## T20B12.3, Uncharacterized protein T20B12.3, Caenorhabditis elegans

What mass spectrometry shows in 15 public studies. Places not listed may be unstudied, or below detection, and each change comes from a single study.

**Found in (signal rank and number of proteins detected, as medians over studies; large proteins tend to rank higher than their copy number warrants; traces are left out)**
* gonad: no. 780 of 2500 (1 study)
* L4 larva: no. 2000 of 6000 (1 study)
* whole animal: no. 2400 of 5000 (3 studies, 2000 to 2900)
* whole organism: no. 2300 of 4500 (3 studies, 2000 to 2500)
* young adult: no. 2600 of 5200 (2 studies, 1800 to 3400)
* whole body: no. 3400 of 5200 (5 studies, 1800 to 3700)

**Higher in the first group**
* ncl-1 RNAi vs control RNAi at adult day 2 [whole adult Caenorhabditis elegans worms fed E. coli HT115]: 1.8x (n=5)
* ncl-1 RNAi vs control RNAi at adult day 6 [whole adult Caenorhabditis elegans worms fed E. coli HT115]: 2.2x (n=5)
* ncl-1 RNAi vs control RNAi at adult day 12 [whole adult Caenorhabditis elegans worms fed E. coli HT115]: 2.9x (n=5)

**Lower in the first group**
* day 6 vs day 0, wild type [insoluble protein aggregates from Caenorhabditis elegans]: 1.6x (n=3)
* tif-1A RNAi vs control RNAi at adult day 12 [whole adult Caenorhabditis elegans worms fed E. coli HT115]: 1.7x (n=5)
* adult day 12 vs adult day 2, both control RNAi [whole adult Caenorhabditis elegans worms fed E. coli HT115]: 1.8x (n=5)

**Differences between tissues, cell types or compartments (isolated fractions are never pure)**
* gonad vs intestine, tissue pooled from five worms [Caenorhabditis elegans]: 6.5x higher (n=4)